SAOUHSC_00923, ABC transmembrane type-1 domain-containing protein in Staphylococcus aureus

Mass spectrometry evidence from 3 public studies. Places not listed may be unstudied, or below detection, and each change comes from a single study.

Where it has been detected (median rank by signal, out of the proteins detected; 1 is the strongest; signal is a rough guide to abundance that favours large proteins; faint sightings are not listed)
- cultured cells | rank 770 of 1400 (2 studies, 750 to 800)

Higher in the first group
- sorafenib-resistant isolate (3rd) vs wild type, in Staphylococcus aureus NCTC 8325 cells grown in B medium: 15× (n=4)
- A549 cell infection environment vs TSB medium, in ciprofloxacin-resistant Staphylococcus aureus (strain NCTC 8325 background): 5.9× (n=3)
- A549 cell infection environment vs TSB medium, in ciprofloxacin-sensitive Staphylococcus aureus (strain NCTC 8325 background): 1.6× (n=3)

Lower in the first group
- ciprofloxacin-resistant vs ciprofloxacin-sensitive strain, both in TSB medium, in ciprofloxacin-resistant Staphylococcus aureus (strain NCTC 8325 background) vs ciprofloxacin-sensitive Staphylococcus aureus (strain NCTC 8325 background): 2.6× (n=3)